Bordetella pertussis Fructose-1,6-bisphosphate aldolase (fba)

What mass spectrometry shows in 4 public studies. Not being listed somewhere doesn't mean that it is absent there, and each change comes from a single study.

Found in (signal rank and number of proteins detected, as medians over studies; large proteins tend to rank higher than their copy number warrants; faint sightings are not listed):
* cultured cells | no. 52 of 1500 (4 studies, 26 to 75)

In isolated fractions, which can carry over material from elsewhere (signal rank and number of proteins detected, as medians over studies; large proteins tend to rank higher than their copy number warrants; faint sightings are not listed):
* cultured cells, culture medium | no. 87 of 710 (1 study)

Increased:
* Bordetella pertussis Tohama I cells grown in Stainer-Scholte medium; 50 mM MgSO4 modulating conditions vs non-modulating conditions, in wild type: 1.8x (n=5)